## PA4923 – Cytokinin riboside 5'-monophosphate phosphoribohydrolase, Pseudomonas aeruginosa

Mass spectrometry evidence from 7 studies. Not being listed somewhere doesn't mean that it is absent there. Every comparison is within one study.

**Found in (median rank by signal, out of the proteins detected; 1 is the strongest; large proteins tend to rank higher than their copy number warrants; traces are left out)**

* cultured cells; no. 1300 of 2800 (6 studies, 610 to 1700)
* intracellular in epithelial cells (Pseudomonas aeruginosa with Homo sapiens); no. 2600 of 4200 (1 study)

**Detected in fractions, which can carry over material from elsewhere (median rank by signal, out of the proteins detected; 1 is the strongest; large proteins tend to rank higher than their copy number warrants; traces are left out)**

* cultured cells, soluble fraction; no. 420 of 2200 (1 study)